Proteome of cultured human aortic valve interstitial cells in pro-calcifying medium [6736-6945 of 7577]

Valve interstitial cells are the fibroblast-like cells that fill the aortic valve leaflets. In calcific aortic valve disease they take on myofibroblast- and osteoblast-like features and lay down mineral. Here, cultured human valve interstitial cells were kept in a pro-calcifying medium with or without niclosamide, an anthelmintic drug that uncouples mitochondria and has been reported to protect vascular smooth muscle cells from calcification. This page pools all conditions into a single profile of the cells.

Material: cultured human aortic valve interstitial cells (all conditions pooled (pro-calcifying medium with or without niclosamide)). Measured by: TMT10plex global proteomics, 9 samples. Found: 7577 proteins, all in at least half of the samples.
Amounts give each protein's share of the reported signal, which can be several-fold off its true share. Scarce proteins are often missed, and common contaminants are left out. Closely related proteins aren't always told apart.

| rank | symbol | protein name | amount (ppm) |
| --- | --- | --- | --- |
| 6736 | PNPLA2 | Patatin-like phospholipase domain-containing protein 2 | 1.9 |
| 6737 | TGFB3 | Transforming growth factor beta-3 proprotein | 1.9 |
| 6738 | MED11 | Mediator of RNA polymerase II transcription subunit 11 | 1.9 |
| 6739 | PPP1R14B | Protein phosphatase 1 regulatory subunit 14B | 1.9 |
| 6740 | OAF | Out at first protein homolog | 1.9 |
| 6741 | MMP15 | Matrix metalloproteinase-15 | 1.9 |
| 6742 | KLHL20 | Kelch-like protein 20 | 1.9 |
| 6743 | GSK3A | Glycogen synthase kinase-3 alpha | 1.9 |
| 6744 | LPIN2 | Phosphatidate phosphatase LPIN2 | 1.9 |
| 6745 | MLXIP | MLX-interacting protein | 1.9 |
| 6746 | MYH11 | Myosin-11 | 1.9 |
| 6747 | CPNE2 | Copine-2 | 1.9 |
| 6748 | DNAJC15 | DnaJ homolog subfamily C member 15 | 1.9 |
| 6749 | PPP2R1B | Serine/threonine-protein phosphatase 2A 65 kDa regulatory subunit A beta isoform | 1.9 |
| 6750 | TYW5 | tRNA wybutosine-synthesizing protein 5 | 1.9 |
| 6751 | TNFRSF10C | Tumor necrosis factor receptor superfamily member 10C | 1.9 |
| 6752 | MAPKBP1 | Mitogen-activated protein kinase-binding protein 1 | 1.9 |
| 6753 | ITPKC | Inositol-trisphosphate 3-kinase C | 1.9 |
| 6754 | TASOR2 | Protein TASOR 2 | 1.9 |
| 6755 | SLC45A1 | Proton-associated sugar transporter A | 1.9 |
| 6756 | NXPE3 | NXPE family member 3 | 1.9 |
| 6757 | NDC80 | Kinetochore protein NDC80 homolog | 1.9 |
| 6758 | PMS2 | Mismatch repair endonuclease PMS2 | 1.9 |
| 6759 | ARRDC3 | Arrestin domain-containing protein 3 | 1.9 |
| 6760 | AREL1 | Apoptosis-resistant E3 ubiquitin protein ligase 1 | 1.9 |
| 6761 | LIPH | Lipase member H | 1.9 |
| 6762 | AP5S1 | AP-5 complex subunit sigma-1 | 1.9 |
| 6763 | SLC7A7 | Y+L amino acid transporter 1 | 1.9 |
| 6764 | ABHD2 | Monoacylglycerol lipase ABHD2 | 1.9 |
| 6765 | ZBTB40 | Zinc finger and BTB domain-containing protein 40 | 1.9 |
| 6766 | SLC18B1 | MFS-type transporter SLC18B1 | 1.9 |
| 6767 | LIPT2 | Octanoyl-[acyl-carrier-protein]:protein N-octanoyltransferase LIPT2, mitochondrial | 1.9 |
| 6768 | SUCO | SUN domain-containing ossification factor | 1.9 |
| 6769 | AJUBA | LIM domain-containing protein ajuba | 1.9 |
| 6770 | PTPRZ1 | Receptor-type tyrosine-protein phosphatase zeta | 1.9 |
| 6771 | SYF2 | Pre-mRNA-splicing factor SYF2 | 1.9 |
| 6772 | RPUSD2 | Pseudouridylate synthase RPUSD2 | 1.9 |
| 6773 | SGCB | Beta-sarcoglycan | 1.9 |
| 6774 | LIN9 | Protein lin-9 homolog | 1.9 |
| 6775 | NMD3 | 60S ribosomal export protein NMD3 | 1.9 |
| 6776 | LEPROT | Leptin receptor gene-related protein | 1.9 |
| 6777 | AGMAT | Guanidino acid hydrolase, mitochondrial | 1.9 |
| 6778 | CGREF1 | Cell growth regulator with EF hand domain protein 1 | 1.9 |
| 6779 | MFSD6 | Major facilitator superfamily domain-containing protein 6 | 1.9 |
| 6780 | PLK3 | Serine/threonine-protein kinase PLK3 | 1.9 |
| 6781 | HPSE | Heparanase | 1.9 |
| 6782 | SAAL1 | Protein SAAL1 | 1.9 |
| 6783 | SDHAF4 | Succinate dehydrogenase assembly factor 4, mitochondrial | 1.9 |
| 6784 | GTPBP3 | 5-taurinomethyluridine-[tRNA] synthase subunit GTPB3, mitochondrial | 1.9 |
| 6785 | YJU2B | Probable splicing factor YJU2B | 1.9 |
| 6786 | FAM98C | Protein FAM98C | 1.9 |
| 6787 | RNF41 | E3 ubiquitin-protein ligase NRDP1 | 1.9 |
| 6788 | ADAMTS7 | A disintegrin and metalloproteinase with thrombospondin motifs 7 | 1.8 |
| 6789 | KAT8 | Histone acetyltransferase KAT8 | 1.8 |
| 6790 | PLAC9 | Placenta-specific protein 9 | 1.8 |
| 6791 | SLC19A2 | Thiamine transporter 1 | 1.8 |
| 6792 | RNF166 | E3 ubiquitin-protein ligase RNF166 | 1.8 |
| 6793 | EEIG1 | Early estrogen-induced gene 1 protein | 1.8 |
| 6794 | PRRT3 | Proline-rich transmembrane protein 3 | 1.8 |
| 6795 | CKM | Creatine kinase M-type | 1.8 |
| 6796 | CENATAC | Centrosomal AT-AC splicing factor | 1.8 |
| 6797 | PINX1 | PIN2/TERF1-interacting telomerase inhibitor 1 | 1.8 |
| 6798 | ORC3 | Origin recognition complex subunit 3 | 1.8 |
| 6799 | PLXNB1 | Plexin-B1 | 1.8 |
| 6800 | LDB1 | LIM domain-binding protein 1 | 1.8 |
| 6801 | HAUS3 | HAUS augmin-like complex subunit 3 | 1.8 |
| 6802 | TMEM186 | Transmembrane protein 186 | 1.8 |
| 6803 | ZFHX3 | Zinc finger homeobox protein 3 | 1.8 |
| 6804 | CNOT4 | CCR4-NOT transcription complex subunit 4 | 1.8 |
| 6805 | RNF216 | E3 ubiquitin-protein ligase RNF216 | 1.8 |
| 6806 | AMBRA1 | Activating molecule in BECN1-regulated autophagy protein 1 | 1.8 |
| 6807 | GALE | UDP-glucose 4-epimerase | 1.8 |
| 6808 | CHD6 | Chromodomain-helicase-DNA-binding protein 6 | 1.8 |
| 6809 | SMAP | Small acidic protein | 1.8 |
| 6810 | AFG2B | ATPase family gene 2 protein homolog B | 1.8 |
| 6811 | GLIS3 | Zinc finger protein GLIS3 | 1.8 |
| 6812 | CEP63 | Centrosomal protein of 63 kDa | 1.8 |
| 6813 | REST | RE1-silencing transcription factor | 1.8 |
| 6814 | AGFG2 | Arf-GAP domain and FG repeat-containing protein 2 | 1.8 |
| 6815 | SHANK2 | SH3 and multiple ankyrin repeat domains protein 2 | 1.8 |
| 6816 | DGKE | Diacylglycerol kinase epsilon | 1.8 |
| 6817 | RABGGTB | Geranylgeranyl transferase type-2 subunit beta | 1.8 |
| 6818 | CEP68 | Centrosomal protein of 68 kDa | 1.8 |
| 6819 | KDM4A | Lysine-specific demethylase 4A | 1.8 |
| 6820 | NAP1L5 | Nucleosome assembly protein 1-like 5 | 1.8 |
| 6821 | MR1 | Major histocompatibility complex class I-related protein 1 | 1.8 |
| 6822 | HDAC8 | Histone deacetylase 8 | 1.8 |
| 6823 | MAGI3 | Membrane-associated guanylate kinase, WW and PDZ domain-containing protein 3 | 1.8 |
| 6824 | CRISPLD1 | Cysteine-rich secretory protein LCCL domain-containing 1 | 1.8 |
| 6825 | CEND1 | Cell cycle exit and neuronal differentiation protein 1 | 1.8 |
| 6826 | PNMA8B | Paraneoplastic antigen-like protein 8B | 1.8 |
| 6827 | HECA | Headcase protein homolog | 1.8 |
| 6828 | TBC1D1 | TBC1 domain family member 1 | 1.8 |
| 6829 | CEP135 | Centrosomal protein of 135 kDa | 1.8 |
| 6830 | MTHFSD | Methenyltetrahydrofolate synthase domain-containing protein | 1.8 |
| 6831 | BAZ2A | Bromodomain adjacent to zinc finger domain protein 2A | 1.7 |
| 6832 | DHX35 | Probable ATP-dependent RNA helicase DHX35 | 1.7 |
| 6833 | HMCES | Abasic site processing protein HMCES | 1.7 |
| 6834 | PLAAT3 | Phospholipase A and acyltransferase 3 | 1.7 |
| 6835 | LIN54 | Protein lin-54 homolog | 1.7 |
| 6836 | FBXO28 | F-box only protein 28 | 1.7 |
| 6837 | SUDS3 | Sin3 histone deacetylase corepressor complex component SDS3 | 1.7 |
| 6838 | FAM171A1 | Protein FAM171A1 | 1.7 |
| 6839 | BRMS1L | Breast cancer metastasis-suppressor 1-like protein | 1.7 |
| 6840 | PPP2R5B | Serine/threonine-protein phosphatase 2A 56 kDa regulatory subunit beta isoform | 1.7 |
| 6841 | JAM2 | Junctional adhesion molecule B | 1.7 |
| 6842 | ITFG2 | KICSTOR complex protein ITFG2 | 1.7 |
| 6843 | VEGFC | Vascular endothelial growth factor C | 1.7 |
| 6844 | ANAPC10 | Anaphase-promoting complex subunit 10 | 1.7 |
| 6845 | SUPT20H | Transcription factor SPT20 homolog | 1.7 |
| 6846 | ZBTB7A | Zinc finger and BTB domain-containing protein 7A | 1.7 |
| 6847 | MED13L | Mediator of RNA polymerase II transcription subunit 13-like | 1.7 |
| 6848 | PBX1 | Pre-B-cell leukemia transcription factor 1 | 1.7 |
| 6849 | FKBPL | FK506-binding protein-like | 1.7 |
| 6850 | CFAP410 | Cilia- and flagella-associated protein 410 | 1.7 |
| 6851 | FAM111A | Serine protease FAM111A | 1.7 |
| 6852 | TSC22D2 | TSC22 domain family protein 2 | 1.7 |
| 6853 | INO80B | INO80 complex subunit B | 1.7 |
| 6854 | TNKS/TNKS2 | Poly [ADP-ribose] polymerase tankyrase-1 | 1.7 |
| 6855 | RBM47 | RNA-binding protein 47 | 1.7 |
| 6856 | RNF34 | E3 ubiquitin-protein ligase RNF34 | 1.7 |
| 6857 | FHIP2B | FHF complex subunit HOOK-interacting protein 2B | 1.7 |
| 6858 | SLC9A9 | Sodium/hydrogen exchanger 9 | 1.7 |
| 6859 | ZNF444 | Zinc finger protein 444 | 1.7 |
| 6860 | PCDH10 | Protocadherin-10 | 1.7 |
| 6861 | CCDC61 | Centrosomal protein CCDC61 | 1.7 |
| 6862 | CDK2AP1/CDK2AP2 | Cyclin-dependent kinase 2-associated protein 1 | 1.7 |
| 6863 | CNOT6L | CCR4-NOT transcription complex subunit 6-like | 1.7 |
| 6864 | UBE2E2/UBE2E3 | Ubiquitin-conjugating enzyme E2 E2 | 1.7 |
| 6865 | DTX2 | Probable E3 ubiquitin-protein ligase DTX2 | 1.7 |
| 6866 | SHROOM3 | Protein Shroom3 | 1.7 |
| 6867 | BRPF3 | Bromodomain and PHD finger-containing protein 3 | 1.7 |
| 6868 | TMEM134 | Transmembrane protein 134 | 1.7 |
| 6869 | NPAT | Protein NPAT | 1.7 |
| 6870 | COA4 | Cytochrome c oxidase assembly factor 4 homolog, mitochondrial | 1.7 |
| 6871 | KIN | DNA/RNA-binding protein KIN17 | 1.7 |
| 6872 | TMEM260 | Protein O-mannosyl-transferase TMEM260 | 1.7 |
| 6873 | C11orf96 | Uncharacterized protein C11orf96 | 1.7 |
| 6874 | PIGB | GPI alpha-1,2-mannosyltransferase 3 | 1.7 |
| 6875 | FBXO27 | F-box only protein 27 | 1.7 |
| 6876 | KIFC3 | Kinesin-like protein KIFC3 | 1.7 |
| 6877 | SHB | SH2 domain-containing adapter protein B | 1.7 |
| 6878 | BLZF1 | Golgin-45 | 1.7 |
| 6879 | ANGEL2 | Protein angel homolog 2 | 1.6 |
| 6880 | ATAT1 | Alpha-tubulin N-acetyltransferase 1 | 1.6 |
| 6881 | PHACTR2 | Phosphatase and actin regulator 2 | 1.6 |
| 6882 | AGAP3 | Arf-GAP with GTPase, ANK repeat and PH domain-containing protein 3 | 1.6 |
| 6883 | MYD88 | Myeloid differentiation primary response protein MyD88 | 1.6 |
| 6884 | CYTH2 | Cytohesin-2 | 1.6 |
| 6885 | MAP3K3 | Mitogen-activated protein kinase kinase kinase 3 | 1.6 |
| 6886 | METTL26 | Methyltransferase-like 26 | 1.6 |
| 6887 | ANKRD24 | Ankyrin repeat domain-containing protein 24 | 1.6 |
| 6888 | SAV1 | Protein salvador homolog 1 | 1.6 |
| 6889 | ALS2 | Alsin | 1.6 |
| 6890 | GGCT | Gamma-glutamylcyclotransferase | 1.6 |
| 6891 | JAZF1 | Juxtaposed with another zinc finger protein 1 | 1.6 |
| 6892 | DEF8 | Differentially expressed in FDCP 8 homolog | 1.6 |
| 6893 | TPGS1 | Tubulin polyglutamylase complex subunit 1 | 1.6 |
| 6894 | KNTC1 | Kinetochore-associated protein 1 | 1.6 |
| 6895 | SLC25A26 | Mitochondrial S-adenosylmethionine carrier protein | 1.6 |
| 6896 | CIAO2A | Cytosolic iron-sulfur assembly component 2A | 1.6 |
| 6897 | AADAT | Kynurenine/alpha-aminoadipate aminotransferase, mitochondrial | 1.6 |
| 6898 | PBX3 | Pre-B-cell leukemia transcription factor 3 | 1.6 |
| 6899 | TRIM8 | E3 ubiquitin-protein ligase TRIM8 | 1.6 |
| 6900 | DZIP1 | Cilium assembly protein DZIP1 | 1.6 |
| 6901 | PCDHB2/PCDHB16/PCDHB15/… | Protocadherin beta-2 | 1.6 |
| 6902 | SENP1 | Sentrin-specific protease 1 | 1.6 |
| 6903 | DNAJB9 | DnaJ homolog subfamily B member 9 | 1.6 |
| 6904 | JUNB | Transcription factor JunB | 1.6 |
| 6905 | ITGB8 | Integrin beta-8 | 1.6 |
| 6906 | TCTN1 | Tectonic-1 | 1.6 |
| 6907 | GRK6 | G protein-coupled receptor kinase 6 | 1.6 |
| 6908 | ATF6 | Cyclic AMP-dependent transcription factor ATF-6 alpha | 1.6 |
| 6909 | CDKN1B | Cyclin-dependent kinase inhibitor 1B | 1.6 |
| 6910 | EPHX4 | Epoxide hydrolase 4 | 1.6 |
| 6911 | FZR1 | Fizzy-related protein homolog | 1.6 |
| 6912 | FAM20C | Extracellular serine/threonine protein kinase FAM20C | 1.6 |
| 6913 | HAUS5 | HAUS augmin-like complex subunit 5 | 1.6 |
| 6914 | CMIP | C-Maf-inducing protein | 1.6 |
| 6915 | ZMIZ1/ZMIZ2 | Zinc finger MIZ domain-containing protein 1 | 1.6 |
| 6916 | PPP1R9A | Neurabin-1 | 1.6 |
| 6917 | WDSUB1 | WD repeat, SAM and U-box domain-containing protein 1 | 1.6 |
| 6918 | CCDC8 | Coiled-coil domain-containing protein 8 | 1.6 |
| 6919 | LRRC8C | Volume-regulated anion channel subunit LRRC8C | 1.6 |
| 6920 | MFHAS1 | Malignant fibrous histiocytoma-amplified sequence 1 | 1.6 |
| 6921 | WDR73 | Integrator complex assembly factor WDR73 | 1.6 |
| 6922 | PHETA2 | Sesquipedalian-2 | 1.6 |
| 6923 | NEK4 | Serine/threonine-protein kinase Nek4 | 1.6 |
| 6924 | PHYKPL | 5-phosphohydroxy-L-lysine phospho-lyase | 1.6 |
| 6925 | HVCN1 | Voltage-gated hydrogen channel 1 | 1.6 |
| 6926 | ADHFE1 | Hydroxyacid-oxoacid transhydrogenase, mitochondrial | 1.6 |
| 6927 | CYP4V2 | Cytochrome P450 4V2 | 1.6 |
| 6928 | PARP16 | Protein mono-ADP-ribosyltransferase PARP16 | 1.6 |
| 6929 | ZRSR2P1/ZRSR2 | U2 small nuclear ribonucleoprotein auxiliary factor 35 kDa subunit-related protein 1 | 1.5 |
| 6930 | PTAR1 | Protein prenyltransferase alpha subunit repeat-containing protein 1 | 1.5 |
| 6931 | RP9 | Retinitis pigmentosa 9 protein | 1.5 |
| 6932 | PDCD2 | Programmed cell death protein 2 | 1.5 |
| 6933 | FBXL17 | F-box/LRR-repeat protein 17 | 1.5 |
| 6934 | ZDHHC18 | Palmitoyltransferase ZDHHC18 | 1.5 |
| 6935 | FICD | Protein adenylyltransferase FICD | 1.5 |
| 6936 | LHFPL6 | LHFPL tetraspan subfamily member 6 protein | 1.5 |
| 6937 | IQGAP3 | Ras GTPase-activating-like protein IQGAP3 | 1.5 |
| 6938 | FHOD3 | FH1/FH2 domain-containing protein 3 | 1.5 |
| 6939 | POLR3F | DNA-directed RNA polymerase III subunit RPC6 | 1.5 |
| 6940 | PCDHGC5 | Protocadherin gamma-C5 | 1.5 |
| 6941 | GSE1 | Genetic suppressor element 1 | 1.5 |
| 6942 | ACTBL2 | Beta-actin-like protein 2 | 1.5 |
| 6943 | MSANTD2 | Myb/SANT-like DNA-binding domain-containing protein 2 | 1.5 |
| 6944 | TMEM248 | Transmembrane protein 248 | 1.5 |
| 6945 | KAT7 | Histone acetyltransferase KAT7 | 1.5 |